**methylmalonate-semialdehyde dehydrogenase (CoA acylating) (Aldh6a1), Mesocricetus auratus [A0A1U7RFZ4]**

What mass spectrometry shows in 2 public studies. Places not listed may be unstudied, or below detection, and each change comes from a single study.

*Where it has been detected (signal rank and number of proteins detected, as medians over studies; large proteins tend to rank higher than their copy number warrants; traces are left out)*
  inferior colliculus: no. 220 of 5000 (1 study)
  BHK-21 cells: no. 770 of 7000 (1 study)

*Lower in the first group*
  4 °C cold exposure vs 37 °C, in hamster BHK-21 fibroblast cells: 1.7x (n=4)